Neurospora crassa NCU09175 (GPI-anchored cell wall beta-1,3-endoglucanase EglC)

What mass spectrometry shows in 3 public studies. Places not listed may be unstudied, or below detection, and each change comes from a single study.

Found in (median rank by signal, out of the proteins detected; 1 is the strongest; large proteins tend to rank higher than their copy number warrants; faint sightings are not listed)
* mycelium | no. 540 of 3600 (1 study)
* cultured cells | no. 1400 of 3200 (2 studies, 1300 to 1600)
* conidia | no. 2000 of 3600 (1 study)